## AMS1 – Alpha-mannosidase in Candida albicans [Q5AF38]

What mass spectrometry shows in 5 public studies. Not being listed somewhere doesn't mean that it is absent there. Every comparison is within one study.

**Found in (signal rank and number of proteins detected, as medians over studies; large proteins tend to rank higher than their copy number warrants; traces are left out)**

cultured cells	#380 of 3600 (3 studies, 310 to 2600)
bone marrow-derived macrophages (Mus musculus with Candida albicans)	#1600 of 9300 (1 study)

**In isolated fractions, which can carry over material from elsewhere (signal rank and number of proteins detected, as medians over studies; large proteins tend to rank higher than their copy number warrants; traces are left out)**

biofilm, extracellular vesicles	#65 of 400 (1 study)

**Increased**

Lee medium vs YNB minimal medium — Candida albicans SC5314 cells — 3.6x (n=4)

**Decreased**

Spider medium vs YNB minimal medium — Candida albicans SC5314 cells — 1.5x (n=4)